**Arfip2, Arfaptin-2, Mus musculus**

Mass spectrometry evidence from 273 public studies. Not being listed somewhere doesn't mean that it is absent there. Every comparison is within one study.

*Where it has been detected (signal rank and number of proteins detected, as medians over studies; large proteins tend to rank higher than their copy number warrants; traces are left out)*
sublingual gland  rank 850 of 3900 (1 study)
primary neurons  rank 1400 of 9200 (1 study)
hippocampal CA pyramidal cell layer  rank 1000 of 3800 (1 study)
submandibular gland  rank 1100 of 3900 (1 study)
nucleus accumbens  rank 1400 of 5400 (1 study)
midbrain  rank 1400 of 5100 (1 study)
Paneth cells (Mus musculus with Salmonella enterica)  rank 1300 of 4600 (1 study)
Paneth cells  rank 1400 of 4600 (1 study)
cortex  rank 1500 of 5400 (2 studies, 1200 to 1800)
pancreas  rank 1700 of 7000 (3 studies, 1300 to 2000)
striatum  rank 1600 of 5400 (8 studies, middle half 1300 to 1900)
frontal cortex  rank 1600 of 5400 (2 studies, 1400 to 1900)
MIN6 cells  rank 2100 of 8300 (1 study)
dentate gyrus granule cell layer  rank 1500 of 3700 (1 study)
thalamus  rank 2300 of 8800 (1 study)
cerebellum  rank 2000 of 6600 (5 studies, 1600 to 4100)
hypothalamus  rank 1800 of 5000 (8 studies, middle half 1300 to 2300)
retina  rank 1900 of 5800 (7 studies, 1500 to 3200)
lung fibroblasts  rank 2100 of 7100 (1 study)
hippocampus  rank 1700 of 4400 (38 studies, middle half 1500 to 2000)
corpus callosum  rank 2000 of 5100 (2 studies, 1600 to 2400)
large intestine  rank 2300 of 7300 (1 study)
brain  rank 2000 of 5500 (36 studies, middle half 1700 to 2300)
cerebral cortex  rank 2000 of 5000 (13 studies, middle half 1800 to 2500)
pancreatic islets  rank 2400 of 7200 (4 studies, 1600 to 4200)
prefrontal cortex  rank 2100 of 5600 (4 studies, 1300 to 2800)
forebrain  rank 2500 of 7600 (1 study)
kidney tubules  rank 2200 of 6100 (2 studies, 610 to 3900)
intestinal crypts  rank 1800 of 3800 (2 studies, 1400 to 2100)
colon (Mus musculus with Citrobacter rodentium)  rank 2000 of 4700 (1 study)
dentate gyrus  rank 1900 of 3800 (2 studies, 1800 to 1900)
prostate  rank 1700 of 3100 (2 studies, 1500 to 1800)
forebrain excitatory neurons  rank 2100 of 4700 (1 study)
dorsal root ganglion  rank 2900 of 8800 (2 studies, 2500 to 3300)
pancreatic epithelial cells  rank 2300 of 5400 (1 study)
Hepa 1-6 cells  rank 2500 of 6100 (2 studies, 1400 to 3600)
hippocampal neurons  rank 2700 of 7300 (2 studies, 2400 to 3000)
proximal colon  rank 2400 of 5900 (1 study)
cultured hippocampal neurons  rank 2100 of 4400 (1 study)
cortical thymic epithelial cells  rank 1700 of 2900 (1 study)
intestinal epithelial cells  rank 2800 of 7300 (1 study)
lung adenocarcinoma cells  rank 2400 of 5500 (1 study)
iKras PDAC cells  rank 2300 of 5100 (1 study)
cortical astrocytes  rank 2700 of 6500 (1 study)
lung tumor  rank 2200 of 4400 (1 study)
medial prefrontal cortex  rank 1600 of 2400 (1 study)
neuroblastoma tumor  rank 3100 of 8200 (2 studies, 3000 to 3100)
mixed forebrain culture  rank 2000 of 3300 (1 study)
neural retina  rank 2700 of 6200 (2 studies, 2600 to 2900)
colon  rank 2700 of 6100 (6 studies, 2200 to 4100)
small cell lung cancer cells  rank 2700 of 5700 (1 study)
gastric epithelial cells  rank 2400 of 4400 (1 study)
ventral tegmental area  rank 2100 of 3200 (1 study)
immortalized bone marrow-derived macrophages  rank 2700 of 5100 (3 studies, 2500 to 4000)
NSC-34 cells  rank 3000 of 6300 (1 study)
BV-2 cells  rank 3300 of 7100 (2 studies, 2900 to 3600)
distal colon  rank 3000 of 6000 (1 study)
colon epithelial cells  rank 3300 of 6800 (3 studies, 3000 to 3300)
paw skin  rank 3300 of 6900 (2 studies, 2800 to 3800)
oocytes  rank 2700 of 4700 (2 studies, 2000 to 3500)
alveolar type 2 cells  rank 2400 of 3700 (1 study)
late 1-cell embryo  rank 2900 of 5200 (2 studies, 2800 to 3000)
N9 microglia  rank 3300 of 6300 (1 study)
stomach  rank 3600 of 7700 (3 studies, 2500 to 4200)
full-grown oocytes  rank 2700 of 4200 (1 study)
cecum  rank 2700 of 4200 (1 study)
tenocytes  rank 3300 of 6200 (1 study)
intestine  rank 3700 of 7600 (3 studies, 3000 to 3800)
cortico-hippocampal neurons  rank 2600 of 3800 (1 study)
cortical neurons  rank 3200 of 5500 (7 studies, 1600 to 3400)
late 2-cell embryo  rank 3100 of 5200 (2 studies, 3000 to 3300)
cortical neurons (Mus musculus with West Nile virus)  rank 3000 of 4800 (1 study)
kidney  rank 3400 of 6000 (13 studies, middle half 2800 to 3900)
spinal cord stem cell cultures  rank 3900 of 7700 (1 study)
MII oocytes  rank 3200 of 5200 (2 studies, 3100 to 3300)
liver  rank 4600 of 11000 (1 study)
Ba/F3 cells  rank 3400 of 5700 (1 study)
pancreatic cancer organoids  rank 3300 of 5100 (1 study)
small intestine epithelium  rank 3200 of 4900 (1 study)
ovary  rank 4100 of 7900 (1 study)
calvarial osteoblasts  rank 3200 of 4800 (1 study)
sciatic nerve  rank 3900 of 7100 (2 studies, 3300 to 4500)
bone marrow inflammatory monocytes  rank 3800 of 6700 (1 study)
spermatocytes  rank 3900 of 7000 (1 study)
posterior presomitic mesoderm  rank 4100 of 7400 (1 study)
brown adipose tissue  rank 3800 of 6300 (2 studies, 3000 to 4600)
RAW264.7 cells  rank 3600 of 5700 (2 studies, 3000 to 4200)
B16 cells  rank 3600 of 5600 (1 study)
heart  rank 3400 of 4900 (1 study)
neural progenitor cells  rank 3900 of 6300 (1 study)
embryonic fibroblasts  rank 4100 of 6900 (7 studies, 3400 to 5400)
somites  rank 4300 of 7500 (1 study)
brain endothelial cells  rank 4200 of 7200 (1 study)
anterior presomitic mesoderm  rank 4300 of 7500 (1 study)
CD8+ T cells  rank 4300 of 7500 (2 studies, 4200 to 4400)
hepatoma cells  rank 4600 of 8600 (1 study)
E0771 cells  rank 3900 of 6000 (1 study)
epididymal white adipose tissue  rank 3700 of 5300 (2 studies, 3100 to 4300)
embryo  rank 3800 of 5700 (1 study)
fibroblasts  rank 4500 of 7900 (1 study)
podocytes  rank 4400 of 7400 (1 study)
bone marrow-derived macrophages  rank 4500 of 8000 (2 studies, 3500 to 5600)
subcutaneous adipose tissue  rank 4800 of 8700 (1 study)
LM3 cells  rank 3900 of 5800 (1 study)
cardiac outflow tract  rank 4100 of 6200 (1 study)
embryonic stem cells  rank 4400 of 7300 (2 studies, 4400 to 4500)
MutuDC cells  rank 4200 of 6400 (1 study)
ileum  rank 4100 of 6100 (1 study)
mini-oocytes  rank 4100 of 6000 (1 study)
lymph node T cells  rank 4400 of 7000 (1 study)
activated B cells  rank 4700 of 7800 (2 studies, 4700 to 4800)
visceral adipose tissue  rank 5100 of 8700 (1 study)
adipose tissue  rank 4400 of 6500 (1 study)
glomeruli  rank 5500 of 9700 (1 study)
NIH-3T3 cells  rank 4600 of 6800 (1 study)
lung  rank 5200 of 8400 (3 studies, 4500 to 5400)
IMG microglial cells  rank 5000 of 7700 (2 studies, 5000 to 5100)
cultured microglia  rank 4800 of 7000 (1 study)
gonadal white adipocytes  rank 5000 of 7600 (1 study)
Th2 cells  rank 4800 of 7100 (1 study)
thymus  rank 5100 of 8000 (1 study)
small intestine  rank 4800 of 6900 (1 study)
B cells  rank 5000 of 7500 (1 study)
ML-1 cells  rank 4900 of 7100 (1 study)
testis  rank 5500 of 8900 (2 studies, 4400 to 6600)
B16-F10 cells  rank 5000 of 7400 (1 study)
kidney glomerulus  rank 5600 of 8800 (1 study)
blood progenitor cells  rank 5400 of 8300 (1 study)

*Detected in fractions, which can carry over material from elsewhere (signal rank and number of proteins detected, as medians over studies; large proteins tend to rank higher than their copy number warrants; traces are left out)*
inferior colliculus, synaptosome-enriched P2 fraction  rank 1000 of 4700 (1 study)
striatum, synaptosomes  rank 1400 of 7800 (1 study)
hippocampus, cytosol  rank 1500 of 7800 (1 study)
cerebral cortex, synaptosomes  rank 1700 of 8100 (1 study)
hippocampus, synaptosomes  rank 1800 of 8100 (1 study)
cerebral cortex, cytosol  rank 1800 of 8200 (1 study)
cortical neuron soma, soma  rank 1500 of 5800 (1 study)
bone marrow, cytoplasm  rank 2300 of 8000 (1 study)
cerebral cortex, synaptoneurosomes  rank 2400 of 8600 (1 study)

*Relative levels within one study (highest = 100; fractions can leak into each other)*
BV-2 cells 100, cultured microglia 35, microglia 6
brain 100, kidney 51, liver 41
brain 100, large intestine 72, stomach 63, kidney 38, down to spleen 14
dorsal spinal cord 100, dorsal root ganglion 40, paw skin 19, sciatic nerve 14

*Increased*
LPS + IL-4 stimulation vs naive, in primary B cells from mouse lymph nodes, activated in culture: 3.8x (n=3)
activated vs naive, in primary B cells from mouse lymph nodes: 6x (n=3)
LPS and IL-4 (24 h) vs naive, in CD19+ B cells sorted from lymph nodes of adult C57BL/6 mice: 3.1x (n=3)
anti-CD40 + IL-4 (40 h) vs naive, in B cells purified from lymph nodes of adult C57BL/6 mice: 3.5x (n=3)
anti-IgM + anti-CD40 (40 h) vs naive, in B cells purified from lymph nodes of adult C57BL/6 mice: 3.9x (n=3)
anti-IgM + anti-CD40 + IL-4 (40 h) vs naive, in B cells purified from lymph nodes of adult C57BL/6 mice: 3.8x (n=3)
anti-IgM + IL-4 (40 h) vs naive, in B cells purified from lymph nodes of adult C57BL/6 mice: 5x (n=3)
4 weeks vs 1 week of age, in brain of C57BL/6J mice: 1.6x (n=9)
CD3/CD28 stimulation for 48 h vs not stimulated, Foxk1 knockout, in CD8+ T cells from wild-type mice: 2x (n=4)
RDEB vs wild type, 3-4 weeks old, in forepaws of mice: quantified only in RDEB 4 wk (n=3)
ethanol vs untreated, in Bbs4 knockout cells, in mouse kidney medullary (KM) cells: quantified only in Bbs4 KO EtOH (n=3)
hepatocyte-specific Atg7 knockout vs control, in cytoplasmic fraction of livers from 3-month-old C57BL/6 mice: 1.9x
postnatal day 5 vs day 2, in oocytes isolated from mouse ovaries: 1.6x (n=6)
early diplotene vs late pachytene spermatocytes, in sorted male germ cells from mouse testis: 1.6x (n=3)

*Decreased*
high-fat diet vs normal chow diet, in interscapular brown adipose tissue of mice: 1.3x (n=4)
treated vs untreated, in distal colon of mice: 1.6x (n=8)
CYLD-deficient vs wild-type, day 3 of reprogramming, in mouse embryonic fibroblasts and early iPSC colonies during reprogramming with Yamanaka factors: 1.7x (n=3)
CYLD-deficient vs wild-type, day 4 of reprogramming, in mouse embryonic fibroblasts and early iPSC colonies during reprogramming with Yamanaka factors: 2x (n=3)
transfected Kdo2-lipid A (1 ng/mL, 24 h) vs untreated, in immortalized bone-marrow-derived macrophages from mice: 3.6x (n=3)
Pam3CSK4 priming then transfected Kdo2-lipid A vs untreated, in immortalized bone-marrow-derived macrophages from mice: 2.9x (n=3)
Pam3CSK4 priming then transfected lipid IVa vs untreated, in immortalized bone-marrow-derived macrophages from mice: 3.2x (n=3)
Slc6a6 (TauT) knockout vs wild type, in Lin-negative leukemia stem cells sorted from spleens of leukemic mice: 1.7x (n=5)
4F mini-oocytes (day 21) vs in vivo fully grown oocytes, in oocyte-like cells (mini-oocytes) induced in culture from mouse embryonic stem cells vs fully grown oocytes collected from ovaries of mice: 2.2x (n=3)
treated vs untreated, in proximal colon of mice: 1.5x (n=8)

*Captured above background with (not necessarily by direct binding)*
TGOLN BioID pull-down vs luciferase BioID control, in BioID streptavidin pull-downs from cultured mouse cortical neurons: 3.1x (n=3)
Advillin-Cre TurboID vs Cre-negative control, both given biotin water, in streptavidin pull-downs from L3-L5 dorsal root ganglia of adult mice fed biotin water: 5.2x (n=8)
APEX2 labeling vs APEX2-negative control, in streptavidin pull-downs from striatum of adult mice with APEX2 expressed in dopaminergic neurons: quantified only in Str APEX2 (n=4)
Anxa1-Cre APEX2 pull-down vs Cre-negative control, Lrrk2 G2019S vehicle, in streptavidin pull-downs of APEX2-biotinylated proteins from the striatum of adult mice with Anxa1-Cre-targeted dopamine axons: quantified only in G2019S vehicle (n=3)

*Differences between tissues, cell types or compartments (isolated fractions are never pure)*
isolated brain endothelial cells vs full brain tissue, in Mus musculus: 7.8x lower (n=4)
distal vs proximal colon epithelium, in Mus musculus: 4.4x lower (n=4)
dorsal spinal cord vs dorsal root ganglia, in Mus musculus: 2.5x higher (n=6)
kidney vs brain, in Mus musculus: 2x lower (n=2)
kidney vs liver, ZT10, in Mus musculus nuclear extract: 8.9x higher (n=3)
liver vs brain, in Mus musculus: 2.4x lower (n=2)

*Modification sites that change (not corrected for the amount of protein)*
S72 phosphorylation (Q8K221): insulin (100 nM, 10 min) vs no insulin, in TNF-treated cells, in mouse 3T3-L1 adipocytes differentiated in culture: 13x higher (n=4)
S72 phosphorylation (Q8K221): high KCl (56 mM, 5 min) vs low KCl (5.6 mM, 5 min), in cultured hippocampal neurons from mouse embryos (DIV21): 1.4x lower (n=4)
S76 phosphorylation (Q8K221): chronic insulin vs untreated, both insulin-stimulated, in mouse 3T3-L1 adipocytes differentiated in culture: 4x higher (n=4)
S76 phosphorylation (Q8K221): 24 h of epiblast-like cell induction vs untreated, in mouse embryonic stem cells (E14TG2a) differentiated towards epiblast-like cells: 5.6x higher (n=4)
T75 phosphorylation (Q8K221): insulin (100 nM, 10 min) vs no insulin, in control cells, in mouse 3T3-L1 adipocytes differentiated in culture: 2.5x higher (n=6)
T75 phosphorylation (Q8K221): insulin (100 nM, 10 min) vs no insulin, in dexamethasone-treated cells, in mouse 3T3-L1 adipocytes differentiated in culture: 5.9x higher (n=4)
T75 phosphorylation (Q8K221): insulin (100 nM, 10 min) vs no insulin, in MPQ-treated cells, in mouse 3T3-L1 adipocytes differentiated in culture: 7.4x higher (n=4)
T75 phosphorylation (Q8K221): chronic insulin vs untreated, both insulin-stimulated, in mouse 3T3-L1 adipocytes differentiated in culture: 3.9x lower (n=4)
T75 phosphorylation (Q8K221): dexamethasone vs untreated, both insulin-stimulated, in mouse 3T3-L1 adipocytes differentiated in culture: 2.4x higher (n=4)